LOC103651028, Putative mediator of RNA polymerase II transcription subunit 37c in Zea mays

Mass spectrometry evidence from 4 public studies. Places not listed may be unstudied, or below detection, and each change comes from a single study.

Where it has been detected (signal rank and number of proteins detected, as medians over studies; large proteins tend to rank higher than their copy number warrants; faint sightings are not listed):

- embryo; no. 84 of 1700 (1 study)
- callus; no. 170 of 1400 (1 study)
- root; no. 810 of 5200 (1 study)

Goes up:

- leaves of popcorn maize seedlings of the osmotic-tolerant inbred line 1824-2; PEG osmotic stress vs control in tolerant line: quantified only in Tolerant PEG (n=3)
- leaves of popcorn maize seedlings of the osmotic-sensitive inbred line 1877-3; PEG osmotic stress vs control in sensitive line: 4-fold (n=3)
- roots of popcorn inbred line L80 (low nitrogen use efficiency) at V6 stage; low nitrogen (10% N) vs high nitrogen (100% N): 2.9-fold (n=3)